**Cerebrospinal fluid proteome of children with monophasic acquired demyelinating syndrome (rows 1–196 of 393)**

Cerebrospinal fluid was collected from children at their first episode of acquired demyelinating syndrome, an inflammatory attack on the myelin of the central nervous system. These children were followed up and did not go on to develop multiple sclerosis, so their illness was classed as monophasic. Proteins were identified from tryptic digests of whole fluid by label-free liquid chromatography–tandem mass spectrometry.

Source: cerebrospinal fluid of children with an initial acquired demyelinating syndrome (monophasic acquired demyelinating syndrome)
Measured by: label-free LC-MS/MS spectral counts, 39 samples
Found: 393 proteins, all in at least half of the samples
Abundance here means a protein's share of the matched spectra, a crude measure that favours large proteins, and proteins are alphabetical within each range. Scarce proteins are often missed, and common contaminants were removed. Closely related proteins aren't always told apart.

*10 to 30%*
Albumin (ALB)

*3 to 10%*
Complement C3 (C3)
Serotransferrin (TF)

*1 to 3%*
Alpha-2-macroglobulin (A2M)
Complement C4-A (C4A)
Complement factor H (CFH)
Secretogranin-1 (CHGB)
Ceruloplasmin (CP)
Fibronectin (FN1)
Haptoglobin (HP)
Hemopexin (HPX)
Immunoglobulin gamma-1 heavy chain (P0DOX5)
Immunoglobulin kappa light chain (P0DOX7)
Prostaglandin-H2 D-isomerase (PTGDS)
Alpha-1-antitrypsin (SERPINA1)

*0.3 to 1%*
Alpha-1B-glycoprotein (A1BG)
Afamin (AFM)
Angiotensinogen (AGT)
Alpha-2-HS-glycoprotein (AHSG)
Amyloid beta precursor like protein 1 (APLP1)
Apolipoprotein A-I (APOA1)
Apolipoprotein B-100 (APOB)
Apolipoprotein D (APOD)
Apolipoprotein E (APOE)
Beta-2-glycoprotein 1 (APOH)
Amyloid-beta precursor protein (APP)
Zinc-alpha-2-glycoprotein (AZGP1)
Beta-2-microglobulin (B2M)
Complement C1r subcomponent (C1R)
Complement C1s subcomponent (C1S)
Complement component C7 (C7)
Complement factor B (CFB)
Chromogranin-A (CHGA)
Neural cell adhesion molecule L1-like protein (CHL1)
Calsyntenin-1 (CLSTN1)
Clusterin (CLU)
Contactin-1 (CNTN1)
Contactin-2 (CNTN2)
Cystatin-C (CST3)
Dickkopf-related protein 3 (DKK3)
Autotaxin (ENPP2)
Fibulin-1 (FBLN1)
IgGFc-binding protein (FCGBP)
Fibrinogen alpha chain (FGA)
Fibrinogen beta chain (FGB)
Vitamin D-binding protein (GC)
Gelsolin (GSN)
Insulin-like growth factor-binding protein 7 (IGFBP7)
Immunoglobulin heavy constant alpha 1 (IGHA1)
Immunoglobulin heavy constant gamma 2 (IGHG2)
Immunoglobulin heavy constant mu (IGHM)
Inter-alpha-trypsin inhibitor heavy chain H2 (ITIH2)
Inter-alpha-trypsin inhibitor heavy chain H4 (ITIH4)
Kininogen-1 (KNG1)
Galectin-3-binding protein (LGALS3BP)
Neural cell adhesion molecule 1 (NCAM1)
Protein kinase C-binding protein NELL2 (NELL2)
Neuronal cell adhesion molecule (NRCAM)
Alpha-1-acid glycoprotein 1 (ORM1)
Alpha-1-acid glycoprotein 2 (ORM2)
Immunoglobulin lambda-1 light chain (P0DOX8)
Plasminogen (PLG)
Secretogranin-3 (SCG3)
Alpha-1-antichymotrypsin (SERPINA3)
Antithrombin-III (SERPINC1)
Pigment epithelium-derived factor (SERPINF1)
SPARC-like protein 1 (SPARCL1)
Osteopontin (SPP1)
Transthyretin (TTR)
Neurosecretory protein VGF (VGF)

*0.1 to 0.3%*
Actin, cytoplasmic 1 (ACTB)
Disintegrin and metalloproteinase domain-containing protein 22 (ADAM22)
Fructose-bisphosphate aldolase A (ALDOA)
Fructose-bisphosphate aldolase C (ALDOC)
Protein AMBP (AMBP)
Apolipoprotein A-IV (APOA4)
Beta-1,4-glucuronyltransferase 1 (B4GAT1)
Brain acid soluble protein 1 (BASP1)
Brevican core protein (BCAN)
Complement C1q subcomponent subunit B (C1QB)
Complement C1q subcomponent subunit C (C1QC)
Complement C2 (C2)
Complement C5 (C5)
Complement component C6 (C6)
Complement component C9 (C9)
Voltage-dependent calcium channel subunit alpha-2/delta-1 (CACNA2D1)
Cell adhesion molecule 1 (CADM1)
Cell adhesion molecule 3 (CADM3)
Calreticulin (CALR)
Monocyte differentiation antigen CD14 (CD14)
Scavenger receptor cysteine-rich type 1 protein M130 (CD163)
Cadherin-13 (CDH13)
Cadherin-2 (CDH2)
Chitinase-3-like protein 1 (CHI3L1)
Tetranectin (CLEC3B)
Calsyntenin-3 (CLSTN3)
Beta-Ala-His dipeptidase (CNDP1)
Collagen alpha-1(I) chain (COL1A1)
Collagen alpha-2(I) chain (COL1A2)
Collagen alpha-1(III) chain (COL3A1)
Collagen alpha-1(VI) chain (COL6A1)
Carboxypeptidase E (CPE)
Cartilage acidic protein 1 (CRTAC1)
Macrophage colony-stimulating factor 1 receptor (CSF1R)
Cathepsin D (CTSD)
Dystroglycan 1 (DAG1)
Extracellular matrix protein 1 (ECM1)
EGF-containing fibulin-like extracellular matrix protein 1 (EFEMP1)
Ephrin type-A receptor 4 (EPHA4)
Prothrombin (F2)
Coagulation factor V (F5)
Protein FAM3C (FAM3C)
Fibrinogen gamma chain (FGG)
Ganglioside GM2 activator (GM2A)
Aspartate aminotransferase, cytoplasmic (GOT1)
Histidine-rich glycoprotein (HRG)
Endoplasmic reticulum chaperone BiP (HSPA5)
Basement membrane-specific heparan sulfate proteoglycan core protein (HSPG2)
Insulin-like growth factor-binding protein 2 (IGFBP2)
Immunoglobulin heavy constant gamma 3 (IGHG3)
Immunoglobulin heavy constant gamma 4 (IGHG4)
Immunoglobulin kappa variable 3-20 (IGKV3-20)
Immunoglobulin lambda constant 2 (IGLC2)
Inter-alpha-trypsin inhibitor heavy chain H1 (ITIH1)
Kallikrein-6 (KLK6)
L-lactate dehydrogenase B chain (LDHB)
Vesicular integral-membrane protein VIP36 (LMAN2)
Leucine-rich alpha-2-glycoprotein (LRG1)
Limbic system-associated membrane protein (LSAMP)
Multiple epidermal growth factor-like domains protein 8 (MEGF8)
72 kDa type IV collagenase (MMP2)
Neural cell adhesion molecule 2 (NCAM2)
Neurocan core protein (NCAN)
Neuronal growth regulator 1 (NEGR1)
Neogenin (NEO1)
Neurofascin (NFASC)
NPC intracellular cholesterol transporter 2 (NPC2)
Neurexin-1 (NRXN1)
Neurexin-3 (NRXN3)
Neurotrimin (NTM)
Nucleobindin-1 (NUCB1)
Mimecan (OGN)
Opioid-binding protein/cell adhesion molecule (OPCML)
Procollagen C-endopeptidase enhancer 1 (PCOLCE)
ProSAAS (PCSK1N)
Phosphatidylethanolamine-binding protein 1 (PEBP1)
N-acetylmuramoyl-L-alanine amidase (PGLYRP2)
Pyruvate kinase PKM (PKM)
Phospholipid transfer protein (PLTP)
Serum paraoxonase/arylesterase 1 (PON1)
Vitamin K-dependent protein S (PROS1)
Receptor-type tyrosine-protein phosphatase zeta (PTPRZ1)
Retinol-binding protein 4 (RBP4)
Reelin (RELN)
Ribonuclease pancreatic (RNASE1)
Secretogranin-2 (SCG2)
Neuroendocrine protein 7B2 (SCG5)
Semaphorin-7A (SEMA7A)
Corticosteroid-binding globulin (SERPINA6)
Thyroxine-binding globulin (SERPINA7)
Heparin cofactor 2 (SERPIND1)
Alpha-2-antiplasmin (SERPINF2)
Plasma protease C1 inhibitor (SERPING1)
Seizure 6-like protein 2 (SEZ6L2)
Tyrosine-protein phosphatase non-receptor type substrate 1 (SIRPA)
Superoxide dismutase [Cu-Zn] (SOD1)
Extracellular superoxide dismutase [Cu-Zn] (SOD3)
SPARC (SPARC)
Thy-1 membrane glycoprotein (THY1)
Metalloproteinase inhibitor 2 (TIMP2)
Thymosin beta-4 (TMSB4X)
Tenascin-X (TNXB)
Vitronectin (VTN)

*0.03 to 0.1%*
CD166 antigen (ALCAM)
Biotinidase (BTD)
C4b-binding protein alpha chain (C4BPA)
Complement component C8 alpha chain (C8A)
Cell adhesion molecule 4 (CADM4)
Complement factor I (CFI)
Carboxypeptidase B2 (CPB2)
Cathepsin B (CTSB)
Cytochrome c (CYCS)
Coagulation factor XII (F12)
Insulin-like growth factor-binding protein 6 (IGFBP6)
Immunoglobulin heavy variable 3-23 (IGHV3-23)
Lumican (LUM)
Nidogen-1 (NID1)
Neuronal pentraxin receptor (NPTXR)
Peptidyl-glycine alpha-amidating monooxygenase (PAM)
Proenkephalin-A (PENK)
Peptidyl-prolyl cis-trans isomerase A (PPIA)
Receptor-type tyrosine-protein phosphatase S (PTPRS)
Trans-Golgi network integral membrane protein 2 (TGOLN2)
Transmembrane protein 132A (TMEM132A)
Triosephosphate isomerase (TPI1)
V-set and transmembrane domain-containing protein 2A (VSTM2A)

Albumin, transferrin, complement components and other proteins that reach the fluid from blood plasma lead the list. Proteins made within the central nervous system also rank highly, including prostaglandin-H2 D-isomerase (beta-trace), cystatin C, secretogranins and chromogranins, and neural adhesion molecules such as contactin-1, NrCAM and CHL1. Immunoglobulin gamma heavy and kappa light chains are prominent, reflecting antibody in the fluid. Values are each protein's share of all spectra counted, not absolute amounts.